Mus musculus Bst2 (Bone marrow stromal antigen 2)

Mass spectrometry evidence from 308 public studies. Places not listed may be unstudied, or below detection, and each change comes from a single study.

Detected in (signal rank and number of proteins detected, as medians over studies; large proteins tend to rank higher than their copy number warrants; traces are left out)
• hepatocytes | rank 580 of 6600 (3 studies, 410 to 3400)
• cecal submucosal edema | rank 340 of 2100 (1 study)
• mast cells | rank 840 of 6600 (1 study)
• bEnd.3 cells | rank 760 of 5300 (2 studies, 630 to 880)
• cardiomyocytes | rank 1100 of 5500 (1 study)
• cultured microglia | rank 1400 of 7000 (1 study)
• jejunum | rank 1500 of 7600 (2 studies, 1500 to 1600)
• primary hepatocytes | rank 1300 of 4900 (2 studies, 510 to 2000)
• liver sinusoidal endothelial cells | rank 1600 of 6500 (1 study)
• pancreatic cancer cells | rank 1700 of 7100 (1 study)
• lung tumor | rank 1600 of 5500 (1 study)
• bone marrow-derived dendritic cells (Mus musculus with Murine coronavirus) | rank 1100 of 2600 (1 study)
• gonadal white adipocytes | rank 1900 of 7600 (1 study)
• immortalized macrophages | rank 1500 of 4900 (1 study)
• splenic red pulp macrophages | rank 1800 of 6400 (1 study)
• oocytes | rank 1200 of 2600 (4 studies, 790 to 1800)
• embryonic fibroblasts | rank 1900 of 6600 (10 studies, middle half 1400 to 3000)
• adipose tissue | rank 1900 of 6500 (1 study)
• glomerulus | rank 1800 of 6100 (3 studies, 1000 to 5100)
• cortical thymic epithelial cells | rank 1300 of 2900 (1 study)
• cardiac endothelial cells | rank 1100 of 2100 (1 study)
• subcutaneous white adipose tissue | rank 2000 of 6100 (3 studies, 1900 to 2200)
• pericytes | rank 1800 of 5000 (1 study)
• peritoneal macrophages | rank 2100 of 6800 (1 study)
• tendon | rank 1600 of 3600 (1 study)
• liver endothelial cells | rank 1700 of 4100 (1 study)
• lung | rank 2200 of 6400 (12 studies, middle half 1600 to 2400)
• gonadal adipose tissue | rank 2200 of 6400 (1 study)
• skin fibroblasts | rank 2000 of 5400 (1 study)
• granulosa cells | rank 1600 of 3200 (1 study)
• ovary | rank 2400 of 6900 (2 studies)
• spinal cord macrophages | rank 2600 of 8400 (1 study)
• fibroblasts | rank 2000 of 4800 (1 study)
• epididymal white adipose tissue | rank 2200 of 5500 (4 studies, 1700 to 3100)
• pancreatic epithelial cells | rank 2200 of 5400 (1 study)
• liver-recruited macrophages | rank 2100 of 4600 (1 study)
• brown adipose tissue | rank 2100 of 4700 (7 studies, 1200 to 2900)
• subcutaneous adipose tissue | rank 2500 of 6200 (2 studies, 2400 to 2500)
• thoracic aorta | rank 2800 of 7900 (1 study)
• CT26 cells | rank 1500 of 2100 (1 study)
• muscle-tendon junction | rank 1900 of 3400 (1 study)
• visceral adipose tissue | rank 2600 of 6300 (2 studies)
• GT1-7 cells | rank 2000 of 3700 (1 study)
• kidney glomerulus | rank 3000 of 8800 (1 study)
• Neuro-2a cells | rank 2800 of 7200 (2 studies, 1600 to 4000)
• colon | rank 2900 of 7500 (5 studies, 1300 to 3100)
• late 2-cell embryo | rank 2400 of 5200 (2 studies, 2400 to 2500)
• sciatic nerve | rank 2800 of 7000 (3 studies, 1700 to 3100)
• heart | rank 2300 of 4700 (16 studies, middle half 2000 to 2700)
• bone marrow-derived dendritic cells | rank 1700 of 2600 (1 study)
• gastruloids | rank 2500 of 5500 (1 study)
• macrophages | rank 2500 of 5500 (2 studies, 2100 to 2900)
• Ba/F3 cells | rank 2600 of 5700 (1 study)
• MII oocytes | rank 2500 of 5200 (2 studies)
• thymus | rank 3100 of 7900 (2 studies, 2900 to 3200)
• glomerular endothelial cells | rank 2200 of 4000 (1 study)
• brain endothelial cells | rank 2500 of 5200 (2 studies, 1500 to 3500)
• left atrium | rank 2500 of 5300 (2 studies, 2500 to 2600)
• soleus muscle | rank 2400 of 4800 (3 studies, 1300 to 3300)
• C2C12 myotubes | rank 2600 of 5400 (2 studies, 500 to 4600)
• CD8+ T cells | rank 2900 of 6700 (9 studies, middle half 2500 to 3900)
• femur | rank 2800 of 6200 (1 study)
• peritoneal mast cells | rank 2400 of 4700 (1 study)
• late 1-cell embryo | rank 2600 of 5200 (2 studies, 2400 to 2700)
• Hepa 1-6 cells | rank 2800 of 6100 (2 studies, 1900 to 3600)
• right ventricle | rank 2500 of 5000 (2 studies, 2500 to 2600)
• spleen | rank 3200 of 7800 (8 studies, middle half 3000 to 3300)
• liver | rank 2600 of 5400 (51 studies, middle half 2100 to 3100)
• preosteoclasts | rank 2700 of 5600 (1 study)
• intestine | rank 3200 of 7600 (3 studies, 1800 to 3200)
• bone marrow-derived macrophages | rank 2900 of 6200 (8 studies, middle half 2000 to 3200)
• naive CD4+ T cells | rank 2500 of 4500 (1 study)
• embryonic stem cells | rank 2600 of 5000 (10 studies, middle half 1800 to 3500)
• LM3 cells | rank 2800 of 5800 (1 study)
• right atrium | rank 2800 of 5500 (2 studies, 2600 to 3000)
• immortalized bone marrow-derived macrophages | rank 2500 of 4400 (1 study)
• BV-2 cells | rank 3000 of 6200 (3 studies, 2900 to 3600)
• large intestine | rank 3300 of 7300 (1 study)
• RAW264.7 cells | rank 2700 of 4900 (1 study)
• microglia | rank 3000 of 6100 (6 studies, 1200 to 4000)
• left ventricle | rank 2800 of 4900 (3 studies, 2400 to 3100)
• aorta | rank 2700 of 4400 (3 studies, 1800 to 2900)
• kidney tubules | rank 3100 of 6100 (2 studies, 2900 to 3400)
• pancreas | rank 3500 of 7400 (2 studies, 3400 to 3600)
• hematopoietic progenitor cells | rank 3300 of 6600 (1 study)
• podocytes | rank 3500 of 7400 (1 study)
• heart left ventricle | rank 2800 of 4700 (2 studies, 2600 to 2900)
• pelvis | rank 3200 of 6100 (1 study)
• N9 microglia | rank 3300 of 6300 (1 study)
• mIMCD-3 cells | rank 3000 of 5100 (2 studies, 2700 to 3200)
• diaphragm | rank 3300 of 6100 (1 study)
• Th17 cells | rank 3300 of 6000 (1 study)
• activated splenocytes | rank 3100 of 5000 (1 study)
• testis | rank 4100 of 8600 (1 study)
• T-cell blasts | rank 2900 of 4100 (1 study)
• MutuDC cells | rank 3600 of 6400 (1 study)
• kidney | rank 3700 of 6600 (12 studies, middle half 2700 to 4200)
• skeletal muscle | rank 3100 of 4600 (5 studies, 2000 to 4600)
• forearm bone | rank 3600 of 6400 (1 study)
• spermatocytes | rank 3800 of 7000 (1 study)
• pluripotent stem cells | rank 3800 of 7000 (1 study)
• skin | rank 3400 of 5500 (2 studies, 1700 to 5100)
• dorsal root ganglion | rank 4000 of 7600 (2 studies, 2600 to 5500)
• peritoneal exudate cells | rank 3200 of 4700 (1 study)
• J774A.1 cells | rank 3600 of 5900 (1 study)
• small cell lung cancer cells | rank 3600 of 5700 (1 study)
• cardiac outflow tract | rank 3700 of 6200 (1 study)
• intestinal epithelial cells | rank 4100 of 7300 (1 study)
• cortical astrocytes | rank 3900 of 6500 (1 study)
• CD4+ T cells | rank 4100 of 7200 (4 studies, 3600 to 4400)
• Th2 cells | rank 4100 of 7100 (1 study)
• IMG microglial cells | rank 4300 of 7700 (2 studies, 3400 to 5200)
• lung adenocarcinoma cells | rank 3700 of 5500 (1 study)
• hepatoma cells | rank 4600 of 8600 (1 study)
• colon epithelium (Mus musculus with Citrobacter rodentium) | rank 4200 of 6300 (1 study)
• cytotoxic T cells | rank 4400 of 6800 (3 studies, 3100 to 4400)
• NSC-34 cells | rank 4300 of 6300 (1 study)
• T cells | rank 4700 of 7400 (1 study)
• bone marrow | rank 4900 of 7600 (2 studies, 4100 to 5600)
• glomeruli | rank 5800 of 9700 (1 study)
• colon epithelial cells | rank 5200 of 7700 (1 study)
• brain | rank 5100 of 7400 (3 studies, 2300 to 5600)
• stomach | rank 5300 of 7700 (3 studies, 4300 to 5400)

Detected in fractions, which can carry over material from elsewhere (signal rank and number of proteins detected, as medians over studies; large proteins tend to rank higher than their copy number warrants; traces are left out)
• K7M2 cells, extracellular vesicles | rank 33 of 700 (1 study)
• E0771 LM2 cells, plasma membrane | rank 74 of 3300 (1 study)
• brain endothelial cells, extracellular vesicles | rank 110 of 4900 (1 study)
• small intestinal epithelial cells, membranes | rank 350 of 6400 (1 study)
• B16-F1R2 cells, extracellular vesicles | rank 210 of 1500 (1 study)
• Melan-A cells, extracellular vesicles | rank 160 of 830 (1 study)
• T-cell blasts, exosomes | rank 310 of 3100 (1 study)
• B16-F10 cells, extracellular vesicles | rank 220 of 1400 (2 studies, 170 to 260)
• B16-F1 cells, extracellular vesicles | rank 220 of 1500 (1 study)
• brain microvessels, microvascular fragments | rank 720 of 9100 (1 study)
• stem cells, chromatin | rank 530 of 4300 (1 study)
• GT1-7 cells, light organelle pellet | rank 550 of 3500 (1 study)
• dermal microvascular endothelial cells, extracellular vesicles | rank 560 of 3300 (1 study)
• cultured cancer cell lines, extracellular vesicles | rank 390 of 1400 (1 study)
• RAW264.7 cells, phagosomes | rank 560 of 2800 (1 study)
• cytotoxic T cells, extracellular vesicles | rank 450 of 1500 (1 study)
• lung, extracellular vesicles | rank 590 of 2600 (1 study)
• T-cell blasts, T-cell immunological synaptosomes | rank 720 of 3300 (1 study)
• embryonic stem cells, nucleus | rank 1100 of 6700 (1 study)
• bone marrow, membranes | rank 1300 of 8500 (1 study)
• GT1-7 cells, mitochondria | rank 980 of 3400 (1 study)
• small intestinal epithelial cells, cytosol | rank 1200 of 4900 (1 study)

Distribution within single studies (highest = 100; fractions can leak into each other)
• MII oocytes 100, late 1-cell embryo 82, late 2-cell embryo 73, 4-cell embryo 59, down to blastocyst 23
• cultured microglia 100, BV-2 cells 27, microglia 2
• lung 100, subcutaneous white adipose tissue 49, gonadal adipose tissue 41, heart 40, down to kidney 15
• sciatic nerve 100, dorsal root ganglion 26
• fractions of 4T1 cells: motile vesicles 100, small extracellular vesicles 78, large extracellular vesicles 74, 2800 g pellet 74, down to blebbisomes 23

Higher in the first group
• obese vs lean mice, ultracentrifugation-isolated AdEVs, in adipocyte-derived extracellular vesicles from epididymal white adipose tissue of male C57BL/6J mice, isolated by ultracentrifugation: 2.8-fold (n=4)
• LPS + IL-4 stimulation vs naive, in primary B cells from mouse lymph nodes, activated in culture: 20-fold (n=3)
• activated vs naive, in primary B cells from mouse lymph nodes: 5.7-fold (n=3)
• LPS and IL-4 (24 h) vs naive, in CD19+ B cells sorted from lymph nodes of adult C57BL/6 mice: 6.9-fold (n=3)
• TLR9 ligand added vs none, in wild-type B cells stimulated with anti-IgM and anti-CD40, in splenic CD23+ B cells from mice, purified and stimulated in vitro: 2.3-fold (n=4)
• TLR9 ligand added vs none, in Rock1 knockout B cells stimulated with anti-IgM and anti-CD40, in splenic CD23+ B cells from mice, purified and stimulated in vitro: 2.6-fold (n=4)
• anti-CD40 + IL-4 (40 h) vs naive, in B cells purified from lymph nodes of adult C57BL/6 mice: 4.5-fold (n=3)
• anti-IgM + anti-CD40 (40 h) vs naive, in B cells purified from lymph nodes of adult C57BL/6 mice: 2.5-fold (n=3)
• anti-IgM + anti-CD40 + IL-4 (40 h) vs naive, in B cells purified from lymph nodes of adult C57BL/6 mice: 2.8-fold (n=3)
• anti-IgM + IL-4 (40 h) vs naive, in B cells purified from lymph nodes of adult C57BL/6 mice: 2.2-fold (n=3)
• Compound 27 Elovl1 inhibitor (5 days) vs vehicle, in cytoplasmic fraction of bone marrow cells from INR leukemic mice co-cultured with bone marrow endothelial cells: 2.4-fold (n=3)
• Compound 27 Elovl1 inhibitor (7 days) vs vehicle, in membrane fraction of bone marrow cells from INR leukemic mice co-cultured with bone marrow endothelial cells: 1.7-fold (n=3)
• LPS (24 h) vs untreated, wild type, in bone marrow-derived macrophages from mice: 6.2-fold (n=3)
• LPS (48 h) vs untreated, wild type, in bone marrow-derived macrophages from mice: 4.2-fold (n=3)
• LPS (10 ng/ml, 24 h) vs untreated, in bone marrow-derived macrophages differentiated in vitro with M-CSF from C57BL/6J mice: 7-fold (n=4)
• high-fat diet vs normal chow diet, in interscapular brown adipose tissue of mice: 1.8-fold (n=4)
• interferon gamma vs untreated, in cultured Kras-driven mouse cancer cells (PMXS vector control line): 2.3-fold (n=3)
• FOXK1 overexpression vs empty vector, non-stimulated, in primary CD4+ T cells from mice transduced with a Foxk1 vector vs primary CD4+ T cells from mice transduced with an empty vector: 2-fold (n=4)
• CD3/CD28 activation for 24 h vs non-stimulated, empty vector, in primary CD4+ T cells from mice transduced with an empty vector: 2.7-fold (n=4)
• CD3/CD28 activation for 48 h vs non-stimulated, empty vector, in primary CD4+ T cells from mice transduced with an empty vector: 3.8-fold (n=4)
• CD3/CD28 stimulation for 48 h vs not stimulated, Foxk1 knockout, in CD8+ T cells from wild-type mice: 3.1-fold (n=4)
• DSS colitis day 10 vs healthy, in decellularized extracellular matrix of colon from mice: 1.7-fold (n=5)
• DSS colitis day 38 vs healthy, in decellularized extracellular matrix of colon from mice: 2.3-fold (n=5)
• DSS colitis day 80 vs healthy, in decellularized extracellular matrix of colon from mice: 3-fold (n=5)
• wild-type C. rodentium-attached cells (6 dpi) vs uninfected, in EpCAM+ colonic epithelial cells sorted from distal colon of C57BL/6 mice: 3.5-fold (n=3)
• CRM12 C. rodentium-attached cells (6 dpi) vs uninfected, in EpCAM+ colonic epithelial cells sorted from distal colon of C57BL/6 mice: 3.1-fold (n=3)
• treated vs untreated, in distal colon of mice: 2.4-fold (n=8)
• CYLD-deficient vs wild-type, day 3 of reprogramming, in mouse embryonic fibroblasts and early iPSC colonies during reprogramming with Yamanaka factors: 4.8-fold (n=3)
• CYLD-deficient vs wild-type, day 4 of reprogramming, in mouse embryonic fibroblasts and early iPSC colonies during reprogramming with Yamanaka factors: 2-fold (n=3)
• CLPP siRNA vs non-targeting control siRNA, in mouse embryonic fibroblasts: 1.5-fold (n=4)
• 24 h of epiblast-like cell induction vs untreated, in mouse embryonic stem cells (E14TG2a) differentiated towards epiblast-like cells: 14-fold (n=4)
• 48 h of epiblast-like cell induction vs untreated, in mouse embryonic stem cells (E14TG2a) differentiated towards epiblast-like cells: 39-fold (n=4)
• 72 h of epiblast-like cell induction vs untreated, in mouse embryonic stem cells (E14TG2a) differentiated towards epiblast-like cells: 59-fold (n=4)
• serum/LIF steady state vs 2iL ground state, in mouse E14Tg2a embryonic stem cells: 1.5-fold (n=3)
• epiblast-like stem cells (72 h) vs 2iL ground state, in mouse E14Tg2a embryonic stem cells: 2-fold (n=3)
• 2iL to serum/LIF for 3 days vs 2iL, in mouse E14Tg2a embryonic stem cells: 1.8-fold (n=3)
• 2iL to serum/LIF for 7 days vs 2iL, in mouse E14Tg2a embryonic stem cells: 2.9-fold (n=3)
• XO vs XX wild type, in female 1.8 XX mouse embryonic stem cells: 1.9-fold (n=6)
• Lsd1 knockout vs wild type, in mouse CCE embryonic stem cells: 1.9-fold (n=4)
• epiblast-like cells (48 h differentiation) vs naive embryonic stem cells, both wild type, in epiblast-like cells differentiated for 48 h from mouse J1 embryonic stem cells vs naive mouse J1 embryonic stem cells cultured in 2i/LIF: 5.7-fold (n=3)
• 48 h vs 0 h, in mouse embryonic stem cell-derived gastruloids: 2-fold (n=3)
• LPS (24 h) vs untreated, in wild type cells, in immortalized adult-derived mouse microglial (IMG) cells: 4.2-fold (n=3)
• LPS (24 h) vs untreated, in Kdm5b knockout cells, in immortalized adult-derived mouse microglial (IMG) cells: 2.6-fold (n=3)
• wild-type Citrobacter rodentium infection vs uninfected, in intestinal epithelial cells isolated from the colon of mice: 3.1-fold (n=2)
• infection with Citrobacter rodentium lacking Map and EspF vs uninfected, in intestinal epithelial cells isolated from the colon of mice: 1.9-fold (n=2)
• Mycobacterium tuberculosis infection (MOI 5, 24 h) vs uninfected, in J774.2 mouse macrophage cells: 2.3-fold (n=3)
• unilateral ureteral obstruction vs sham operation, in kidney of adult mice: 3.1-fold (n=5)
• 4 weeks vs 1 week of age, in kidney of C57BL/6J mice: 1.7-fold (n=10)
• sepsis-associated acute kidney injury vs sepsis without kidney injury, both 24 h after LPS, in kidney of adult male C57BL/6 mice: 1.7-fold (n=6)
• Slc6a6 (TauT) knockout vs wild type, in Lin-negative leukemia stem cells sorted from spleens of leukemic mice: 1.9-fold (n=5)
• CCl4 vs olive oil control, in liver of male C57BL/6 mice: 1.5-fold (n=3)
• HPRT1 DsiRNA lipid nanoparticles vs no lipid nanoparticles, wild type, in liver of mice: 7.6-fold (n=3)
• HPRT1 DsiRNA lipid nanoparticles vs no lipid nanoparticles, LDLR knockout, in liver of mice: 4.9-fold (n=3)
• 4 weeks vs 1 week of age, in liver of C57BL/6J mice: 1.9-fold (n=10)
• hepatocyte Tsc1 knockout with RagA GTP vs wild type, in livers of adult female mice after 24 h fasting: 1.6-fold (n=4)
• high-fat diet with ethanol in drinking water vs untreated, in peptidisc membrane protein library from liver of mice: 3.2-fold (n=3)
• MARCH1 overexpression vs control vector, in cell-surface proteins captured from mouse M1 myeloid leukemia cells: quantified only in MARCH1 (n=5)
• Neisseria OMVs (50 µg/mL, 24 h) vs PBS, in mouse macrophages in culture: 3.5-fold (n=3)
• LPS (100 ng/ml, 24 h) vs untrained, in macrophages differentiated in culture from mouse Hoxb8 progenitors with M-CSF: 11-fold (n=4)
• poly(I:C) (10 µg/ml, 24 h) vs untrained, in macrophages differentiated in culture from mouse Hoxb8 progenitors with M-CSF: 13-fold (n=4)
• IL-4 vs untreated, in cultured primary mouse mast cells: 2.1-fold (n=4)
• IgE and IL-4 vs untreated, in cultured primary mouse mast cells: 2.4-fold (n=4)
• IL-4 and IL-33 vs untreated, in cultured primary mouse mast cells: 4.1-fold (n=4)
• IgE, IL-4 and IL-33 vs untreated, in cultured primary mouse mast cells: 3.4-fold (n=4)
• day 21 vs day 7 of osteogenic differentiation, in matrix vesicles isolated from extracellular matrix of MC3T3-E1 mouse osteoblast cultures: 3.6-fold (n=3)
• APP NL-G-F knock-in vs wild type, 12 months old, in CD11b-positive microglia isolated from cerebrum of mice: 1.9-fold (n=3)
• Cln3Δex7/8 homozygous vs control, at 12 months of age, in acutely isolated (CD11b MACS) microglia from mice: 1.5-fold (n=4)
• human P301L tau AAV vs control AAV, without prior alcohol, in FACS-sorted microglia from brains of adult C57BL/6 mice: 1.9-fold (n=15)
• CpG vs mock, in MutuDC dendritic cell line from mouse: 3.2-fold (n=3)
• bafilomycin A1 vs mock, in MutuDC dendritic cell line from mouse: 4.7-fold (n=3)
• Mettl9 knockout vs wild type, in neural stem cells differentiated in culture from mouse E14 embryonic stem cells: quantified only in Mettl9 KO (n=3)
• postnatal day 10 vs day 5, in oocytes isolated from mouse ovaries: 1.7-fold (n=6)
• postnatal day 15 vs day 10, in oocytes isolated from mouse ovaries: 8.7-fold (n=6)
• siRNA knockdown vs negative control siRNA, in cultured NG2-positive pericytes from mouse skin: 2.1-fold (n=3)
• treated vs untreated, in proximal colon of mice: 1.9-fold (n=8)
• IFN-γ and LPS (24 h) vs untreated, in mouse RAW264.7 macrophage cell line: 3.2-fold (n=3, technical repeats)
• IFN-γ activation vs resting, in phagosomes isolated from RAW264.7 mouse macrophages: 3.5-fold (n=3)
• LPS vs untreated, in ROSA control knockout cells, in RAW264.7-Dox-Cas9 mouse macrophage cells with Cas9 induced by doxycycline: 5-fold (n=3)
• 14-week-old vs 4-week-old females, in sciatic nerve of C57BL/6J mice: 1.7-fold (n=3)
• 4 weeks vs 1 week of age, in spleen of C57BL/6J mice: 1.7-fold (n=10)
• IL-1β and IL-23 (psoriatic) vs IL-7 alone (homeostatic), in in vitro-expanded IL-17-producing γδ T cells from mouse lymph nodes: 2.7-fold (n=12)

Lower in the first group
• 8-cell embryo vs 4-cell embryo, in mouse oocytes and preimplantation embryos: 1.7-fold (n=3)
• trametinib plus nintedanib (3 days) vs untreated, in secreted proteins in concentrated culture supernatant of mouse 9091 pancreatic cancer cells: 2.1-fold (n=3)
• trametinib plus nintedanib (7 days) vs untreated, in secreted proteins in concentrated culture supernatant of mouse 9091 pancreatic cancer cells: 2-fold (n=3)
• rapamycin vs no rapamycin, both with anti-IgM + anti-CD40 + IL-4, in primary B cells from mouse lymph nodes, activated in culture: 3-fold (n=3)
• LPS plus dexamethasone vs LPS alone (24 h), in bone marrow-derived macrophages differentiated in vitro with M-CSF from C57BL/6J mice: 2.8-fold (n=4)
• Mtch2 siRNA knockdown vs control siRNA, in mitochondria isolated from immortalized mouse brown adipocytes differentiated in culture: 1.6-fold (n=4)
• Acly shRNA knockdown vs control, in mouse C3H10T1/2 cells: 8.7-fold (n=3)
• cycloheximide vs none, during 4.5 h anti-CD3 restimulation, wild type, in in vitro activated cytotoxic T lymphocytes from mouse, maintained in IL-2: 1.6-fold (n=4)
• cycloheximide vs none, during 4.5 h anti-CD3 restimulation, Usp30 knockout, in in vitro activated cytotoxic T lymphocytes from mouse, maintained in IL-2: 1.6-fold (n=4)
• 2i + LIF medium vs serum + LIF medium, in 46C mouse embryonic stem cells: 3.9-fold (n=2)
• wild-type LSD1 rescue vs Lsd1 knockout, in mouse CCE embryonic stem cells: 1.7-fold (n=4)
• catalytic-mutant LSD1 (A540E/K662A) rescue vs Lsd1 knockout, in mouse CCE embryonic stem cells: 1.6-fold (n=4)
• 120 h vs 0 h, in mouse embryonic stem cell-derived gastruloids: 2.4-fold (n=3)
• 72 h vs 0 h, in mouse embryonic stem cell-derived gastruloids: 2-fold (n=3)
• 96 h vs 0 h, in mouse embryonic stem cell-derived gastruloids: 4.1-fold (n=3)
• medium from Atg7 knockout adipocytes vs medium from wild type adipocytes, both on high-fat diet, in medium conditioned for 24 h by gonadal white adipose tissue adipocytes from high-fat-diet-fed mice: 3.5-fold (n=4)
• cardiac-specific Cox10 knockout vs wild type, in heart of young mice: 1.5-fold (n=5)
• hypoxia (10% O2) 24 h vs normoxia, in mouse HL-1 cardiomyocyte cells: 3.7-fold (n=3)
• hypoxia (10% O2) 48 h vs normoxia, in mouse HL-1 cardiomyocyte cells: 2.8-fold (n=3)
• CCDC134 knockout vs control sgRen, in Hoxb8-immortalized myeloid progenitors from C57BL/6 mice differentiated into macrophages in culture: 2.3-fold (n=4)
• NPLC0393 vs no NPLC0393, both with CCl4, in liver of male C57BL/6 mice: 1.5-fold (n=3)
• treadmill exercise training vs sedentary, both on a high-fat diet, in liver of mice: 1.6-fold (n=8)
• 450 mOsm/l medium vs 350 mOsm/l control, both at 37 °C, in quiescent primary lung fibroblasts from mice, grown to confluence in culture: 1.8-fold (n=2)
• 32 °C vs 37 °C, both in 350 mOsm/l medium, in quiescent primary lung fibroblasts from mice, grown to confluence in culture: 1.7-fold (n=2)
• low arginine vs normal arginine medium, both with DMSO, in mouse MBEC4 brain microvascular endothelial cells: quantified only in DMSO control (n=3)
• Ndufs4 knockout vs non-targeting control, in allograft tumors of mouse melanoma cells grown in C57BL/6 mice: 1.7-fold (n=4)
• Psmb7 knockout vs ROSA control knockout, untreated, in RAW264.7-Dox-Cas9 mouse macrophage cells with Cas9 induced by doxycycline: 1.5-fold (n=3)
• Psmb7 knockout vs ROSA control knockout, both stimulated with LPS, in RAW264.7-Dox-Cas9 mouse macrophage cells with Cas9 induced by doxycycline: 1.6-fold (n=3)
• Ube2h conditional knockout (Vav1-Cre) vs wild type, in sorted blood reticulocytes of mice: 1.3-fold (n=3)
• zygotene vs leptotene spermatocytes, in sorted male germ cells from mouse testis: 1.6-fold (n=3)

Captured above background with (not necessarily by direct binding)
• FZD4-BioID pull-down vs GFP-BioID pull-down, in streptavidin pull-downs of V5-FZD4-BioID from mouse bEnd.3 brain endothelial cells vs streptavidin pull-downs of GFP-BioID from mouse bEnd.3 brain endothelial cells: 2.7-fold (n=2)
• 10 µM sterculic acid vs vehicle, no LPS, in streptavidin pull-downs of biotin-tetrazine clicked proteins from mouse DC2.4 dendritic cells: 4.1-fold (n=3)
• 10 µM sterculic acid vs vehicle, both after 100 ng/mL LPS for 24 h, in streptavidin pull-downs of biotin-tetrazine clicked proteins from mouse DC2.4 dendritic cells: 6.4-fold (n=3)
• V5-ETV1 anti-V5 pull-down vs V5 peptide-competed control, in anti-V5 immunoprecipitates from mouse embryonic fibroblasts expressing V5-tagged ETV1: 4-fold (n=2)
• 3XFLAG-YAP pull-down vs 3XFLAG-Ruby pull-down, in anti-FLAG pull-downs from conditionally immortalized mouse podocytes (hsMPs) expressing 3XFLAG-tagged protein: 7.4-fold (n=5)
• 3XFLAG-TAZ pull-down vs 3XFLAG-Ruby pull-down, in anti-FLAG pull-downs from conditionally immortalized mouse podocytes (hsMPs) expressing 3XFLAG-tagged protein: 12-fold (n=5)

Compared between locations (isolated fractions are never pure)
• brain capillary fraction vs whole brain lysate, in Mus musculus: quantified only in brain capillaries (n=4)
• lung vs liver, in Mus musculus membranes: 6-fold higher (n=3)
• mesangial cells vs endothelial cells, in Mus musculus: 2.4-fold lower (n=5)
• sorted mast cells vs total peritoneal exudate cells, in Mus musculus: 2.3-fold higher (n=6)
• pDC vs cDC2, in Mus musculus: 13-fold higher (n=4)
• podocytes vs endothelial cells, in Mus musculus: quantified only in endothelial (n=5)
• TIS vs parental cell lysate, in Mus musculus T-cell blasts: 9.9-fold higher (n=3)
• exosomes vs parental cell lysate, in Mus musculus T-cell blasts: 150-fold higher (n=3)
• TIS vs parental cell lysate, in Mus musculus T-cell blasts: 27-fold higher (n=3)
• exosomes vs parental cell lysate, in Mus musculus T-cell blasts: 32-fold higher (n=3)
• tendon vs central muscle, in soleus muscle of mice, dissected into parts: 2-fold higher (n=4)